## Ear skin lipids of Jak1 gain-of-function (Spade) versus wild-type mice at 4 weeks

Spade mice carry a single amino acid change that makes the kinase Jak1 constitutively active, leading to spontaneous atopic-like Th2 dermatitis. At 4 weeks their ears look nearly normal, but transepidermal water loss is already raised, indicating an early barrier defect. Whole ears from Spade and age-matched wild-type mice were profiled by untargeted reversed-phase LC-MS/MS in positive ion mode.

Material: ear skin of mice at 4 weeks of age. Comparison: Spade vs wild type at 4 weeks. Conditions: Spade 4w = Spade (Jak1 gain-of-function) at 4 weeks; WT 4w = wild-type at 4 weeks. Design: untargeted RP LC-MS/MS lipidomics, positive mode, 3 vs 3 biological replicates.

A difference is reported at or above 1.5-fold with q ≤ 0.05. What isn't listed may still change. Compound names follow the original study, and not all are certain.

Of 349 compounds compared, 7 were higher and none lower in “Spade 4w” than in “WT 4w”.

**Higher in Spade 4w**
{"metabolite": "DG 42:0", "fold": "2.7-fold"}
{"metabolite": "PC 23:0_18:2", "fold": "1.8-fold"}
{"metabolite": "PC 39:2", "fold": "1.8-fold"}
{"metabolite": "LPC 23:0", "fold": "1.6-fold"}
{"metabolite": "LPC 22:0", "fold": "1.5-fold"}
{"metabolite": "PC 24:0_18:2", "fold": "1.5-fold"}
{"metabolite": "PC 22:0_18:2", "fold": "1.5-fold"}

The few lipids that rise in Spade ears are mostly saturated very-long-chain species (22 to 24 carbon chains) in phosphatidylcholines and lysophosphatidylcholines, plus DG 42:0. The folds are modest, in keeping with this stage coming before visible disease. Ceramides, which are central to the skin barrier, are not among the lipids listed here.